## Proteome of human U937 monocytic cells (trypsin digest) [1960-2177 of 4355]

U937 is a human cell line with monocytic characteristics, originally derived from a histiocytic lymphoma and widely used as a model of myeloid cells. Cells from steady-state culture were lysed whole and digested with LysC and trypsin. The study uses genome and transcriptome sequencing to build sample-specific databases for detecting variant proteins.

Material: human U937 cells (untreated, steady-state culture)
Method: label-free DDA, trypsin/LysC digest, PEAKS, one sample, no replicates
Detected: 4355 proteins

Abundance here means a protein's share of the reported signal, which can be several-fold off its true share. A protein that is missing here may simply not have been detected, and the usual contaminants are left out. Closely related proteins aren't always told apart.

1960. FUCA2 – Plasma alpha-L-fucosidase: 33 ppm
1961. PRRC1 – Protein PRRC1: 33 ppm
1962. UHRF1 – E3 ubiquitin-protein ligase UHRF1: 33 ppm
1963. LEO1 – RNA polymerase-associated protein LEO1: 33 ppm
1964. PRCC – Proline-rich protein PRCC: 33 ppm
1965. MMAB – Corrinoid adenosyltransferase MMAB: 33 ppm
1966. USP24 – Ubiquitin carboxyl-terminal hydrolase 24: 33 ppm
1967. GMPPB – Mannose-1-phosphate guanylyltransferase catalytic subunit beta: 33 ppm
1968. RBBP6 – E3 ubiquitin-protein ligase RBBP6: 33 ppm
1969. SEPTIN6 – Septin-6: 33 ppm
1970. CYBA – Cytochrome b-245 light chain: 33 ppm
1971. UTP11 – Probable U3 small nucleolar RNA-associated protein 11: 33 ppm
1972. NEK9 – Serine/threonine-protein kinase Nek9: 32 ppm
1973. DDX47 – Probable ATP-dependent RNA helicase DDX47: 32 ppm
1974. LRRC58 – Leucine-rich repeat-containing protein 58: 32 ppm
1975. UBA5 – Ubiquitin-like modifier-activating enzyme 5: 32 ppm
1976. TES – Testin: 32 ppm
1977. WDR70 – WD repeat-containing protein 70: 32 ppm
1978. RAB5B – Ras-related protein Rab-5B: 32 ppm
1979. EHD4 – EH domain-containing protein 4: 32 ppm
1980. WDR18 – WD repeat-containing protein 18: 32 ppm
1981. BAG4 – BAG family molecular chaperone regulator 4: 32 ppm
1982. ANKMY2 – Ankyrin repeat and MYND domain-containing protein 2: 32 ppm
1983. SEC11A – Signal peptidase complex catalytic subunit SEC11A: 32 ppm
1984. IVD – Isovaleryl-CoA dehydrogenase, mitochondrial: 32 ppm
1985. GNL2 – Nucleolar GTP-binding protein 2: 32 ppm
1986. AP1G1 – AP-1 complex subunit gamma-1: 32 ppm
1987. DHPS – Deoxyhypusine synthase: 32 ppm
1988. EXOSC9 – Exosome complex component RRP45: 32 ppm
1989. CERT1 – Ceramide transfer protein: 32 ppm
1990. PTPN1 – Tyrosine-protein phosphatase non-receptor type 1: 32 ppm
1991. ZFR – Zinc finger RNA-binding protein: 32 ppm
1992. GTPBP1 – GTP-binding protein 1: 32 ppm
1993. CFAP20 – Cilia- and flagella-associated protein 20: 32 ppm
1994. ANAPC7 – Anaphase-promoting complex subunit 7: 32 ppm
1995. SDK1 – Protein sidekick-1: 32 ppm
1996. AMPD2 – AMP deaminase 2: 32 ppm
1997. TACC3 – Transforming acidic coiled-coil-containing protein 3: 32 ppm
1998. CERS2 – Ceramide synthase 2: 32 ppm
1999. SPTLC2 – Serine palmitoyltransferase 2: 32 ppm
2000. NOP53 – Ribosome biogenesis protein NOP53: 32 ppm
2001. FLYWCH2 – FLYWCH family member 2: 31 ppm
2002. NT5C2 – Cytosolic purine 5'-nucleotidase: 31 ppm
2003. NDUFV2 – NADH dehydrogenase [ubiquinone] flavoprotein 2, mitochondrial: 31 ppm
2004. TAPBP – Tapasin: 31 ppm
2005. OTUD6B – Deubiquitinase OTUD6B: 31 ppm
2006. PNKP – Bifunctional polynucleotide phosphatase/kinase: 31 ppm
2007. SRRT – Serrate RNA effector molecule homolog: 31 ppm
2008. RBM27 – RNA-binding protein 27: 31 ppm
2009. INPP5B – Type II inositol 1,4,5-trisphosphate 5-phosphatase: 31 ppm
2010. GPN1 – GPN-loop GTPase 1: 31 ppm
2011. RAB5A – Ras-related protein Rab-5A: 31 ppm
2012. HLA-E – HLA class I histocompatibility antigen, alpha chain E: 31 ppm
2013. TAB1 – TGF-beta-activated kinase 1 and MAP3K7-binding protein 1: 31 ppm
2014. RIDA – 2-iminobutanoate/2-iminopropanoate deaminase: 31 ppm
2015. CEPT1 – Choline/ethanolaminephosphotransferase 1: 31 ppm
2016. PSMF1 – Proteasome inhibitor PI31 subunit: 31 ppm
2017. PPP4R3A – Serine/threonine-protein phosphatase 4 regulatory subunit 3A: 31 ppm
2018. AK6 – Adenylate kinase isoenzyme 6: 31 ppm
2019. PSMD12 – 26S proteasome non-ATPase regulatory subunit 12: 31 ppm
2020. ACBD3 – Golgi resident protein GCP60: 31 ppm
2021. AP2S1 – AP-2 complex subunit sigma: 31 ppm
2022. LUC7L2 – Putative RNA-binding protein Luc7-like 2: 31 ppm
2023. GOLIM4 – Golgi integral membrane protein 4: 31 ppm
2024. GPATCH4 – G patch domain-containing protein 4: 31 ppm
2025. MECP2 – Methyl-CpG-binding protein 2: 30 ppm
2026. RAB5IF – GEL complex subunit OPTI: 30 ppm
2027. PUS7 – Pseudouridylate synthase 7 homolog: 30 ppm
2028. UTP3 – Something about silencing protein 10: 30 ppm
2029. PPP2R2A – Serine/threonine-protein phosphatase 2A 55 kDa regulatory subunit B alpha isoform: 30 ppm
2030. TMED2 – Transmembrane emp24 domain-containing protein 2: 30 ppm
2031. REEP4 – Receptor expression-enhancing protein 4: 30 ppm
2032. ATP1A1 – Sodium/potassium-transporting ATPase subunit alpha-1: 30 ppm
2033. RECK – Reversion-inducing cysteine-rich protein with Kazal motifs: 30 ppm
2034. THYN1 – Thymocyte nuclear protein 1: 30 ppm
2035. TTC27 – Tetratricopeptide repeat protein 27: 30 ppm
2036. DOHH – Deoxyhypusine hydroxylase: 30 ppm
2037. RAB33A – Ras-related protein Rab-33A: 30 ppm
2038. ANXA6 – Annexin A6: 30 ppm
2039. KPNA1 – Importin subunit alpha-5: 30 ppm
2040. NIBAN2 – Protein Niban 2: 30 ppm
2041. ZC3H7B – Zinc finger CCCH domain-containing protein 7B: 30 ppm
2042. EXOC4 – Exocyst complex component 4: 30 ppm
2043. CTSS – Cathepsin S: 30 ppm
2044. CENPF – Centromere protein F: 30 ppm
2045. EEFSEC – Selenocysteine-specific elongation factor: 30 ppm
2046. BMI1 – Polycomb complex protein BMI-1: 30 ppm
2047. COX7C – Cytochrome c oxidase subunit 7C, mitochondrial: 29 ppm
2048. POLE4 – DNA polymerase epsilon subunit 4: 29 ppm
2049. CUL2 – Cullin-2: 29 ppm
2050. PTRH2 – Peptidyl-tRNA hydrolase 2, mitochondrial: 29 ppm
2051. SPG21 – Maspardin: 29 ppm
2052. CUEDC2 – CUE domain-containing protein 2: 29 ppm
2053. ACAP1 – Arf-GAP with coiled-coil, ANK repeat and PH domain-containing protein 1: 29 ppm
2054. ZC3HAV1 – Zinc finger CCCH-type antiviral protein 1: 29 ppm
2055. POLE3 – DNA polymerase epsilon subunit 3: 29 ppm
2056. MRPL12 – Large ribosomal subunit protein bL12m: 29 ppm
2057. INTS14 – Integrator complex subunit 14: 29 ppm
2058. ACOT8 – Acyl-coenzyme A thioesterase 8: 29 ppm
2059. SMAD3 – Mothers against decapentaplegic homolog 3: 29 ppm
2060. OCIAD1 – OCIA domain-containing protein 1: 29 ppm
2061. ZCCHC3 – Zinc finger CCHC domain-containing protein 3: 29 ppm
2062. THOC7 – THO complex subunit 7: 29 ppm
2063. SCO1 – Protein SCO1 homolog, mitochondrial: 29 ppm
2064. ROCK1 – Rho-associated protein kinase 1: 29 ppm
2065. CHP1 – Calcineurin B homologous protein 1: 29 ppm
2066. TPD52L2 – Tumor protein D54: 29 ppm
2067. INTS13 – Integrator complex subunit 13: 29 ppm
2068. LTN1 – E3 ubiquitin-protein ligase listerin: 29 ppm
2069. MRPS2 – Small ribosomal subunit protein uS2m: 29 ppm
2070. ELP2 – Elongator complex protein 2: 29 ppm
2071. YME1L1 – ATP-dependent zinc metalloprotease YME1L1: 29 ppm
2072. NIPBL – Nipped-B-like protein: 29 ppm
2073. DNAJC17 – DnaJ homolog subfamily C member 17: 29 ppm
2074. MVD – Diphosphomevalonate decarboxylase: 29 ppm
2075. APOBEC3C – DNA dC->dU-editing enzyme APOBEC-3C: 29 ppm
2076. DTNBP1 – Dysbindin: 29 ppm
2077. SLC38A10 – Solute carrier family 38 member 10: 29 ppm
2078. ATP6AP2 – Renin receptor: 28 ppm
2079. SLC4A1AP – Kanadaptin: 28 ppm
2080. THUMPD1 – THUMP domain-containing protein 1: 28 ppm
2081. SKAP2 – Src kinase-associated phosphoprotein 2: 28 ppm
2082. COL25A1 – Collagen alpha-1(XXV) chain: 28 ppm
2083. LGALS3 – Galectin-3: 28 ppm
2084. ZC3H11A – Zinc finger CCCH domain-containing protein 11A: 28 ppm
2085. RCN2 – Reticulocalbin-2: 28 ppm
2086. PHF3 – PHD finger protein 3: 28 ppm
2087. KIF20A – Kinesin-like protein KIF20A: 28 ppm
2088. MTX1 – Metaxin-1: 28 ppm
2089. ASCC2 – Activating signal cointegrator 1 complex subunit 2: 28 ppm
2090. GUSB – Beta-glucuronidase: 28 ppm
2091. NTPCR – Cancer-related nucleoside-triphosphatase: 28 ppm
2092. BLOC1S5 – Biogenesis of lysosome-related organelles complex 1 subunit 5: 28 ppm
2093. COASY – Bifunctional coenzyme A synthase: 28 ppm
2094. UBQLN4 – Ubiquilin-4: 28 ppm
2095. TUBB6 – Tubulin beta-6 chain: 28 ppm
2096. USP4 – Ubiquitin carboxyl-terminal hydrolase 4: 28 ppm
2097. EIF2B5 – Translation initiation factor eIF2B subunit epsilon: 28 ppm
2098. CAMKMT – Calmodulin-lysine N-methyltransferase: 28 ppm
2099. HDAC1 – Histone deacetylase 1: 28 ppm
2100. WDFY4 – WD repeat- and FYVE domain-containing protein 4: 28 ppm
2101. GPAA1 – GPI-anchor transamidase component GPAA1: 28 ppm
2102. TDP2 – Tyrosyl-DNA phosphodiesterase 2: 28 ppm
2103. DYNLL1 – Dynein light chain 1, cytoplasmic: 28 ppm
2104. NENF – Neudesin: 28 ppm
2105. PPAT – Amidophosphoribosyltransferase: 28 ppm
2106. NVL – Nuclear valosin-containing protein-like: 28 ppm
2107. AGA – N(4)-(beta-N-acetylglucosaminyl)-L-asparaginase: 28 ppm
2108. ARFGEF1 – Brefeldin A-inhibited guanine nucleotide-exchange protein 1: 28 ppm
2109. GGT1 – Glutathione hydrolase 1 proenzyme: 28 ppm
2110. PELP1 – Proline-, glutamic acid- and leucine-rich protein 1: 28 ppm
2111. ISG20L2 – Interferon-stimulated 20 kDa exonuclease-like 2: 28 ppm
2112. SKA3 – Spindle and kinetochore-associated protein 3: 28 ppm
2113. COG5 – Conserved oligomeric Golgi complex subunit 5: 27 ppm
2114. IRF2BP2 – Interferon regulatory factor 2-binding protein 2: 27 ppm
2115. ARFGEF2 – Brefeldin A-inhibited guanine nucleotide-exchange protein 2: 27 ppm
2116. GTF2A1 – Transcription initiation factor IIA subunit 1: 27 ppm
2117. SYF2 – Pre-mRNA-splicing factor SYF2: 27 ppm
2118. PRPF38B – Pre-mRNA-splicing factor 38B: 27 ppm
2119. LARS2 – Leucine--tRNA ligase, mitochondrial: 27 ppm
2120. PPP1R14B – Protein phosphatase 1 regulatory subunit 14B: 27 ppm
2121. GDI1 – Rab GDP dissociation inhibitor alpha: 27 ppm
2122. WDR6 – tRNA (34-2'-O)-methyltransferase regulator WDR6: 27 ppm
2123. TRMT61A – tRNA (adenine(58)-N(1))-methyltransferase catalytic subunit TRMT61A: 27 ppm
2124. MLH1 – DNA mismatch repair protein Mlh1: 27 ppm
2125. COPG2 – Coatomer subunit gamma-2: 27 ppm
2126. CARHSP1 – Calcium-regulated heat-stable protein 1: 27 ppm
2127. BAG1 – BAG family molecular chaperone regulator 1: 27 ppm
2128. KIAA0930 – Uncharacterized protein KIAA0930: 27 ppm
2129. RBM34 – RNA-binding protein 34: 27 ppm
2130. ARID1A – AT-rich interactive domain-containing protein 1A: 27 ppm
2131. CD2BP2 – CD2 antigen cytoplasmic tail-binding protein 2: 27 ppm
2132. IMP3 – U3 small nucleolar ribonucleoprotein protein IMP3: 27 ppm
2133. EXOSC5 – Exosome complex component RRP46: 27 ppm
2134. NDUFB10 – NADH dehydrogenase [ubiquinone] 1 beta subcomplex subunit 10: 27 ppm
2135. CCNA2 – Cyclin-A2: 27 ppm
2136. GPS1 – COP9 signalosome complex subunit 1: 27 ppm
2137. MRPL39 – Large ribosomal subunit protein mL39: 26 ppm
2138. CDC27 – Cell division cycle protein 27 homolog: 26 ppm
2139. GLRX5 – Glutaredoxin-related protein 5, mitochondrial: 26 ppm
2140. CHMP6 – Charged multivesicular body protein 6: 26 ppm
2141. TOMM6 – Mitochondrial import receptor subunit TOM6 homolog: 26 ppm
2142. PRKAA1 – 5'-AMP-activated protein kinase catalytic subunit alpha-1: 26 ppm
2143. ELP1 – Elongator complex protein 1: 26 ppm
2144. NUP88 – Nuclear pore complex protein Nup88: 26 ppm
2145. INSR – Insulin receptor: 26 ppm
2146. PTGES2 – Prostaglandin E synthase 2: 26 ppm
2147. UBE2L6 – Ubiquitin/ISG15-conjugating enzyme E2 L6: 26 ppm
2148. AGPAT1 – 1-acyl-sn-glycerol-3-phosphate acyltransferase alpha: 26 ppm
2149. ENG – Endoglin: 26 ppm
2150. SKA1 – SKA complex subunit 1: 26 ppm
2151. DDX52 – Probable ATP-dependent RNA helicase DDX52: 26 ppm
2152. DYNLT1 – Dynein light chain Tctex-type 1: 26 ppm
2153. REXO4 – RNA exonuclease 4: 26 ppm
2154. GNPAT – Dihydroxyacetone phosphate acyltransferase: 26 ppm
2155. CISD1 – CDGSH iron-sulfur domain-containing protein 1: 26 ppm
2156. EXOSC6 – Exosome complex component MTR3: 26 ppm
2157. PRMT3 – Protein arginine N-methyltransferase 3: 26 ppm
2158. RAB27B – Ras-related protein Rab-27B: 26 ppm
2159. ADAM10 – Disintegrin and metalloproteinase domain-containing protein 10: 26 ppm
2160. SLC39A11 – Zinc transporter ZIP11: 26 ppm
2161. CXXC1 – CXXC-type zinc finger protein 1: 26 ppm
2162. DHODH – Dihydroorotate dehydrogenase (quinone), mitochondrial: 26 ppm
2163. CENPC – Centromere protein C: 26 ppm
2164. NIP7 – 60S ribosome subunit biogenesis protein NIP7 homolog: 26 ppm
2165. MRPS15 – Small ribosomal subunit protein uS15m: 26 ppm
2166. CTR9 – RNA polymerase-associated protein CTR9 homolog: 26 ppm
2167. RFX5 – DNA-binding protein RFX5: 26 ppm
2168. PPP1CC – Serine/threonine-protein phosphatase PP1-gamma catalytic subunit: 26 ppm
2169. SPOUT1 – 28S rRNA (uridine-N(3))-methyltransferase: 26 ppm
2170. MPG – DNA-3-methyladenine glycosylase: 26 ppm
2171. HSPBP1 – Hsp70-binding protein 1: 26 ppm
2172. CNOT2 – CCR4-NOT transcription complex subunit 2: 26 ppm
2173. SPC24 – Kinetochore protein Spc24: 26 ppm
2174. CD2AP – CD2-associated protein: 26 ppm
2175. WASF2 – Actin-binding protein WASF2: 26 ppm
2176. C1orf52 – UPF0690 protein C1orf52: 26 ppm
2177. TRERF1 – Transcriptional-regulating factor 1: 25 ppm